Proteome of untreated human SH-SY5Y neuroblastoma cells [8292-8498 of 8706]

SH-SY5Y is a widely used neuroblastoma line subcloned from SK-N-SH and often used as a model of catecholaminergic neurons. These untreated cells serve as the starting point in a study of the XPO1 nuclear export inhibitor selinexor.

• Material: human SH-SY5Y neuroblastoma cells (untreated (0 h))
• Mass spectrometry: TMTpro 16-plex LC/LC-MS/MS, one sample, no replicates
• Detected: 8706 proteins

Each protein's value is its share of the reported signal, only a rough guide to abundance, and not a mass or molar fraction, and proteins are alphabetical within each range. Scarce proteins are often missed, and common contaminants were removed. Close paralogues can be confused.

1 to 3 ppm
ATP-binding cassette sub-family B member 5 (ABCB5) [Q2M3G0]; 1-acylglycerol-3-phosphate O-acyltransferase ABHD5 (ABHD5) [Q8WTS1]; Activin receptor type-1B (ACVR1B) [P36896]; Activin receptor type-2B (ACVR2B) [Q13705]; Disintegrin and metalloproteinase domain-containing protein 11 (ADAM11) [O75078]; Arf-GAP with dual PH domain-containing protein 1 (ADAP1) [O75689]; [Protein ADP-ribosylarginine] hydrolase-like protein 1 (ADPRHL1) [A0A0U1RQK4]; Apoptosis-enhancing nuclease (AEN) [Q8WTP8]; Allograft inflammatory factor 1-like (AIF1L) [Q9BQI0]; Cytosolic 10-formyltetrahydrofolate dehydrogenase (ALDH1L1) [O75891].
Alpha-ketoglutarate-dependent dioxygenase alkB homolog 3 (ALKBH3) [Q96Q83]; Archaemetzincin-2 (AMZ2) [Q86W34]; AP-1 complex subunit gamma-like 2 (AP1G2) [O75843]; Apoptosis-resistant E3 ubiquitin protein ligase 1 (AREL1) [O15033]; ADP-ribosylation factor-like protein 5B (ARL5B) [Q96KC2]; Acid-sensing ion channel 1 (ASIC1) [P78348]; Single-strand DNA endonuclease ASTE1 (ASTE1) [Q2TB18]; Putative Polycomb group protein ASXL3 (ASXL3) [Q9C0F0]; ATP synthase F(0) complex subunit f, mitochondrial (ATP5MF) [P56134]; Beta-1,4-galactosyltransferase 4 (B4GALT4) [O60513].
Transcription regulator protein BACH1 (BACH1) [O14867]; Seipin (BSCL2) [Q96G97]; BTB/POZ domain-containing protein 8 (BTBD8) [Q5XKL5]; Protein BTG3 (BTG3) [Q14201]; CDK2-associated and cullin domain-containing protein 1 (CACUL1) [Q86Y37]; Cell adhesion molecule 3 (CADM3) [Q8N126]; Calpain-15 (CAPN15) [O75808]; Capping protein, Arp2/3 and myosin-I linker protein 3 (CARMIL3) [Q8ND23]; Carnosine synthase 1 (CARNS1) [A5YM72]; CBP/MOZ protein (CBP) [Q712H4].
Chromobox protein homolog 6 (CBX6) [O95503]; Cyclin-C (CCNC) [P24863]; G1/S-specific cyclin-D1 (CCND1) [P24385]; Centrosomal protein of 89 kDa (CEP89) [Q96ST8]; Protein Churchill (CHURC1) [Q8WUH1]; Dual specificity protein kinase CLK4 (CLK4) [Q9HAZ1]; Connector enhancer of kinase suppressor of ras 3 (CNKSR3) [Q6P9H4]; Collectin-12 (COLEC12) [Q5KU26]; COMM domain-containing protein 6 (COMMD6) [Q7Z4G1]; Cytochrome c oxidase assembly protein COX18, mitochondrial (COX18) [Q8N8Q8].
Dendrin (DDN) [O94850]; Death effector domain-containing protein (DEDD) [O75618]; Diacylglycerol kinase delta (DGKD) [Q16760]; Dynein heavy chain 10, axonemal (DNAH10) [A0A669KB38]; Dynein axonemal heavy chain 8 (DNAH8) [Q96JB1]; DnaJ homolog subfamily C member 25 (DNAJC25) [Q9H1X3]; Dedicator of cytokinesis protein 9 (DOCK9) [Q9BZ29]; Ephrin-A5 (EFNA5) [P52803]; ETS-related transcription factor Elf-1 (ELF1) [P32519]; Structure-specific endonuclease subunit EME1 (EME1) [Q96AY2].
Epidermal growth factor receptor kinase substrate 8 (EPS8) [Q12929]; Endoplasmic reticulum-Golgi intermediate compartment protein 2 (ERGIC2) [Q96RQ1]; ETS translocation variant 3 (ETV3) [P41162]; Exostosin-1 (EXT1) [Q16394]; FAM102B_109102804_437aa; Protein FAM131B (FAM131B) [Q86XD5]; Protein FAM133B (FAM133B) [Q5BKY9]; Protein FAM83D (FAM83D) [Q9H4H8]; Filamin-binding LIM protein 1 (FBLIM1) [Q8WUP2]; F-box/LRR-repeat protein 15 (FBXL15) [Q9H469].
F-box only protein 21 (FBXO21) [O94952]; Fibroblast growth factor receptor 1 (FGFR1) [P11362]; Folliculin-interacting protein 2 (FNIP2) [Q9P278]; Forkhead box protein P4 (FOXP4) [Q8IVH2]; FERM domain-containing protein 6 (FRMD6) [Q96NE9]; Follistatin-related protein 1 (FSTL1) [Q12841]; Glycine cleavage system H protein, mitochondrial (GCSH) [P23434]; Vasculin-like protein 1 (GPBP1L1) [Q9HC44]; G-protein-signaling modulator 2 (GPSM2) [P81274]; Glutamate receptor 2 (GRIA2) [P42262].
Glutamate receptor 4 (GRIA4) [P48058]; GDNF-inducible zinc finger protein 1 (GZF1) [Q9H116]; Interferon-induced protein 44 (IFI44) [Q8TCB0]; Interferon-related developmental regulator 2 (IFRD2) [Q12894]; Immunoglobulin superfamily member 1 (IGSF1) [Q8N6C5]; IGSF1_130420701_1354aa; Inhibitor of growth protein 3 (ING3) [Q9NXR8]; Insulinoma-associated protein 1 (INSM1) [Q01101]; Interferon regulatory factor 6 (IRF6) [O14896]; Integrin beta-1-binding protein 1 (ITGB1BP1) [O14713].
Inositol-trisphosphate 3-kinase C (ITPKC) [Q96DU7]; Histone acetyltransferase KAT2B (KAT2B) [Q92831]; Potassium voltage-gated channel subfamily KQT member 2 (KCNQ2) [O43526]; Mast/stem cell growth factor receptor Kit (KIT) [P10721]; Krueppel-like factor 3 (KLF3) [P57682]; Kelch-like protein 12 (KLHL12) [Q53G59]; Lethal(3)malignant brain tumor-like protein 4 (L3MBTL4) [Q8NA19]; VIP36-like protein (LMAN2L) [Q9H0V9]; LIM domain only protein 3 (LMO3) [Q8TAP4]; Lysophospholipid acyltransferase LPCAT4 (LPCAT4) [Q643R3].
Leucine-rich repeat neuronal protein 1 (LRRN1) [Q6UXK5]; Lysosomal-trafficking regulator (LYST) [Q99698]; Macrophage immunometabolism regulator (MACIR) [Q96GV9]; Mitogen-activated protein kinase kinase kinase 12 (MAP3K12) [Q12852]; E3 ubiquitin-protein ligase MARCHF7 (MARCHF7) [Q9H992]; E3 ubiquitin-protein ligase Mdm2 (MDM2) [Q00987]; Molybdate-anion transporter (MFSD5) [Q6N075]; Alpha-1,3-mannosyl-glycoprotein 2-beta-N-acetylglucosaminyltransferase (MGAT1) [P26572]; Migration and invasion-inhibitory protein (MIIP) [Q5JXC2]; MIT domain-containing protein 1 (MITD1) [Q8WV92].
Myeloid leukemia factor 1 (MLF1) [P58340]; MRG/MORF4L-binding protein (MRGBP) [Q9NV56]; Small ribosomal subunit protein uS14m (MRPS14) [O60783]; Protein NDRG2 (NDRG2) [Q9UN36]; Adaptin ear-binding coat-associated protein 2 (NECAP2) [Q9NVZ3]; Nectin-2 (NECTIN2) [Q92692]; NHS-like protein 3 (NHSL3) [Q9P206]; Protein NipSnap homolog 3A (NIPSNAP3A) [Q9UFN0]; NOP protein chaperone 1 (NOPCHAP1) [Q8N5I9]; GATOR1 complex protein NPRL3 (NPRL3) [Q12980].
Uridine diphosphate glucose pyrophosphatase NUDT14 (NUDT14) [O95848]; Dehydrodolichyl diphosphate synthase complex subunit NUS1 (NUS1) [Q96E22]; N-glycosylase/DNA lyase (OGG1) [O15527]; Protein Mis18-beta (OIP5) [O43482]; Esterase OVCA2 (OVCA2) [Q8WZ82]; PPP2R1A-PPP2R2A-interacting phosphatase regulator 1 (PABIR1) [Q96E09]; Polyadenylate-binding protein-interacting protein 2B (PAIP2B) [Q9ULR5]; Protocadherin-7 (PCDH7) [O60245]; Protocadherin-9 (PCDH9) [Q9HC56]; Protocadherin alpha-8 (PCDHA8) [Q9Y5H6].
Protocadherin gamma-B1 (PCDHGB1) [Q9Y5G3]; 3',5'-cyclic-AMP phosphodiesterase 4C (PDE4C) [Q08493]; E3 SUMO-protein ligase PIAS4 (PIAS4) [Q8N2W9]; 85/88 kDa calcium-independent phospholipase A2 (PLA2G6) [O60733]; Inactive phospholipase C-like protein 2 (PLCL2) [Q9UPR0]; Procollagen-lysine,2-oxoglutarate 5-dioxygenase 2 (PLOD2) [O00469]; Inactive phospholipid phosphatase 7 (PLPP7) [Q8NBV4]; Paraneoplastic antigen Ma3 (PNMA3) [Q9UL41]; Protein phosphatase PTC7 homolog (PPTC7) [Q8NI37]; Serine/threonine-protein kinase D3 (PRKD3) [O94806].
Proteasome assembly chaperone 4 (PSMG4) [Q5JS54]; Peptidyl-tRNA hydrolase (PTRH1) [Q86Y79]; tRNA pseudouridine synthase Pus10 (PUS10) [Q3MIT2]; PWWP domain-containing protein 2B (PWWP2B) [Q6NUJ5]; Peroxisomal membrane protein 2 (PXMP2) [Q9NR77]; Coiled-coil domain-containing protein R3HCC1L (R3HCC1L) [Q7Z5L2]; Rap guanine nucleotide exchange factor 3 (RAPGEF3) [O95398]; RCC1 and BTB domain-containing protein 1 (RCBTB1) [Q8NDN9]; Regulator of G-protein signaling 3 (RGS3) [P49796]; E3 ubiquitin-protein ligase RNF167 (RNF167) [Q9H6Y7].
E3 ubiquitin-protein ligase RNF5 (RNF5) [Q99942]; Nuclear receptor ROR-alpha (RORA) [P35398]; RNA polymerase I-specific transcription initiation factor RRN3 (RRN3) [Q9NYV6]; Reticulon-4 receptor (RTN4R) [Q9BZR6]; Reticulon-4 receptor-like 2 (RTN4RL2) [Q86UN3]; Sodium channel protein type 2 subunit alpha (SCN2A) [Q99250]; Succinate dehydrogenase assembly factor 2, mitochondrial (SDHAF2) [Q9NX18]; Scm-like with four MBT domains protein 1 (SFMBT1) [Q9UHJ3]; Swi5-dependent recombination DNA repair protein 1 homolog (SFR1) [Q86XK3]; E3 ubiquitin-protein ligase SH3RF1 (SH3RF1) [Q7Z6J0].
SHC SH2 domain-binding protein 1 (SHCBP1) [Q8NEM2]; Vesicular acetylcholine transporter (SLC18A3) [Q16572]; Sodium- and chloride-dependent creatine transporter 1 (SLC6A8) [P48029]; Solute carrier family 7 member 14 (SLC7A14) [Q8TBB6]; Sorting nexin-13 (SNX13) [Q9Y5W8]; Sorting nexin-19 (SNX19) [Q92543]; Spindlin-3 (SPIN3) [Q5JUX0]; Single-stranded DNA-binding protein 2 (SSBP2) [P81877]; Beta-galactoside alpha-2,6-sialyltransferase 1 (ST6GAL1) [P15907]; StAR-related lipid transfer protein 4 (STARD4) [Q96DR4].
SCL-interrupting locus protein (STIL) [Q15468]; Succinyl-CoA:glutarate CoA-transferase (SUGCT) [Q9HAC7]; TBC1 domain family member 17 (TBC1D17) [Q9HA65]; TBC1 domain family member 7 (TBC1D7) [Q9P0N9]; Calcineurin B homologous protein 3 (TESC) [Q96BS2]; Methylcytosine dioxygenase TET3 (TET3) [O43151]; Transmembrane and coiled-coil domain-containing protein 6 (TMCO6) [Q96DC7]; Tomoregulin-1 (TMEFF1) [Q8IYR6]; Transmembrane protein 169 (TMEM169) [Q96HH4]; Transmembrane protein 98 (TMEM98) [Q9Y2Y6].
Tumor necrosis factor alpha-induced protein 8-like protein 1 (TNFAIP8L1) [Q8WVP5]; E3 ubiquitin-protein ligase Topors (TOPORS) [Q9NS56]; Taperin (TPRN) [Q4KMQ1]; Trafficking protein particle complex subunit 5 (TRAPPC5) [Q8IUR0]; Three-prime repair exonuclease 1 (TREX1) [Q9NSU2]; Tripartite motif-containing protein 26 (TRIM26) [Q12899]; Tetratricopeptide repeat protein 9A (TTC9) [Q92623]; Tetratricopeptide repeat protein 9B (TTC9B) [Q8N6N2]; Tetratricopeptide repeat protein 9C (TTC9C) [Q8N5M4]; Alpha-tocopherol transfer protein-like (TTPAL) [Q9BTX7].
Tubby-related protein 3 (TULP3) [O75386]; Thioredoxin domain-containing protein 16 (TXNDC16) [Q9P2K2]; tRNA wybutosine-synthesizing protein 5 (TYW5) [A2RUC4]; Upstream-binding protein 1 (UBP1) [Q9NZI7]; Homo sapiens nucleic acid binding protein 2 (NABP2), mRNA. (uc001skk.3); UV-stimulated scaffold protein A (UVSSA) [Q2YD98]; Serine/threonine-protein kinase VRK3 (VRK3) [Q8IV63]; Protein KIBRA (WWC1) [Q8IX03]; WW domain-containing oxidoreductase (WWOX) [Q9NZC7]; Endoribonuclease YbeY (YBEY) [P58557].
Protein YIF1A (YIF1A) [O95070]; Zinc finger and BTB domain-containing protein 26 (ZBTB26) [Q9HCK0]; Zinc finger and BTB domain-containing protein 4 (ZBTB4) [Q9P1Z0]; Zinc finger CCCH domain-containing protein 10 (ZC3H10) [Q96K80]; Palmitoyltransferase ZDHHC6 (ZDHHC6) [Q9H6R6]; Zinc finger protein ZFAT (ZFAT) [Q9P243]; Zinc finger protein ZFPM2 (ZFPM2) [Q8WW38]; Zinc finger protein interacting with ribonucleoprotein K (ZIK1) [Q3SY52]; Zinc finger MYM-type protein 5 (ZMYM5) [Q9UJ78]; Zinc finger protein 174 (ZNF174) [Q15697].
Zinc finger protein 324A (ZNF324) [O75467]; Zinc finger protein 335 (ZNF335) [Q9H4Z2]; Zinc finger protein 483 (ZNF483) [Q8TF39]; Zinc finger protein 486 (ZNF486) [Q96H40]; Zinc finger protein 506 (ZNF506) [Q5JVG8]; Zinc finger protein 564 (ZNF564) [Q8TBZ8]; Protein ZNRD2 (ZNRD2) [O60232].